# Polar metabolites in untreated Bacillus subtilis yqgC sodA double mutant

In Bacillus subtilis, yqgC lies in an operon with sodA, which encodes the manganese superoxide dismutase. Deleting both genes makes the cells hypersensitive to manganese. Here the double mutant in the CU1065 background was grown in LB at 37 °C without added manganese, and its polar metabolites were measured by negative-mode HILIC QTOF mass spectrometry.

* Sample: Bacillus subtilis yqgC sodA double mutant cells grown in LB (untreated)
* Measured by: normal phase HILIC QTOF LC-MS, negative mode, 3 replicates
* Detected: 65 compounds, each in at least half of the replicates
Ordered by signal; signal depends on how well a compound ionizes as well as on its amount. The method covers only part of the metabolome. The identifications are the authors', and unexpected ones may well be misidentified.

* Glutamic acid
* UMP
* Succinic acid
* Pyroglutamic acid
* Lactic acid
* UDP-N-acetylmuramic acid
* ADP
* AMP
* Citric acid
* UDP-N-acetylglucosamine
* UDP
* AICAR
* Glycine
* Alanyl-alanine
* N-Acetyl-2,4-diaminobutanoic acid
* Hexose phosphate
* Alanine
* 4-Methyl-2-oxovaleric acid
* 3-Methyl-2-oxovaleric acid
* Mannitol
* Hexose
* Galactitol
* Phosphoenolpyruvic acid
* Xanthine
* Pantoic acid
* 2,3-Dihydroxy-2-methylpentanoic acid
* 2,3-Dihydroxy-3-methylvaleric acid
* Aspartate 4-semialdehyde
* CMP
* GDP
* 3-Deoxy-D-arabino-heptulosonate 7-phosphate
* CDP
* 3-Methyl-2-oxobutyric acid
* GMP
* Propionyl adenylate
* UDP-hexose
* Sedoheptulose 7-phosphate
* Malic acid
* 2'-Deoxyadenosine
* 2-Deoxyribose
* Glutamine
* Methylmalic acid
* Pyruvic acid
* 2-Oxoglutaric acid
* Hexose bisphosphate
* 6-Phosphoglucono-1,5-lactone
* Methylcitric acid
* Homocitric acid
* Glyceric acid
* Asparagine
* Glutamylcysteine
* Arabinose
* Succinic semialdehyde
* Adenosine
* Galactonic acid
* Deoxyguanosine
* Methylmaleic acid
* cis-Aconitic acid
* Phenylpyruvic acid
* Isopropylmalic acid
* 2-Acetolactic acid
* Homocysteine
* 4-Hydroxyglutamic acid
* IMP
* 4-Acetamidobutanal

Glutamate is by far the largest signal, followed by UMP, succinate and pyroglutamate. Several isomer pairs share one signal and should be read as alternative names, for example mannitol and galactitol, or the two methyl-2-oxovaleric acids.